**Small ribosomal subunit protein uS7 (rpsG), Zymomonas mobilis [Q5NQ67]**

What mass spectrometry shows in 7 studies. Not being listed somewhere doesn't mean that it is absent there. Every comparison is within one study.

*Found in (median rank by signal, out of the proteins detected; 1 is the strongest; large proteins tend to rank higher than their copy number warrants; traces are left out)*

  cultured cells; #33 of 1500 (7 studies, 25 to 52)

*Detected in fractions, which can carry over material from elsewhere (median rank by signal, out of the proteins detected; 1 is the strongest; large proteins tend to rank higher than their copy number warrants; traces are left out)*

  cultured cells, culture medium; #94 of 1200 (1 study)

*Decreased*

  cellobiose-adapted growth vs glucose growth, in cell pellets of Zymomonas mobilis ZM4 expressing Caulobacter crescentus glycosyl hydrolase GH3: 1.8-fold (n=3)
  cellobiose-adapted growth vs glucose growth, in extracellular fraction (culture supernatant) of Zymomonas mobilis ZM4 expressing Caulobacter crescentus glycosyl hydrolase GH3: 1.7-fold (n=3)